Title: recR Recombination protein RecR in Staphylococcus aureus

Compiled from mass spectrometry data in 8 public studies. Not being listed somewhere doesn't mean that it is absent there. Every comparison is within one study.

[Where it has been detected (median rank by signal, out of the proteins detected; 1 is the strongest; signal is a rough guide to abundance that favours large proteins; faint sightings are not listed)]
* cultured cells [no. 800 of 1500 (8 studies, middle half 720 to 910)]

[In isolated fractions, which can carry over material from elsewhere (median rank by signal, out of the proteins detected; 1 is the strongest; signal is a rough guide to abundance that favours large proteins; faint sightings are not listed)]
* cultured cells, culture medium [no. 400 of 1400 (1 study)]

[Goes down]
* A549 cell infection environment vs TSB medium — ciprofloxacin-resistant Staphylococcus aureus (strain NCTC 8325 background) — 1.9× (n=3)
* A549 cell infection environment vs TSB medium — ciprofloxacin-sensitive Staphylococcus aureus (strain NCTC 8325 background) — 1.6× (n=3)
* 6 µM L15 (5 h) vs DMSO — Staphylococcus aureus USA300 Lac (JE2) cells — 1.8× (n=4)
* 16 h vs 3 h of growth — cells of Staphylococcus aureus USA300 LAC grown in TSB — 1.7× (n=4)
* 16 h vs 3 h of growth — secreted proteins from Staphylococcus aureus USA300 LAC cultures grown in TSB — 2.3× (n=4)
* growth on bovine serum vs growth on BHI — Staphylococcus aureus JE2 (MRSA) cultures grown on agar — 2.6× (n=5)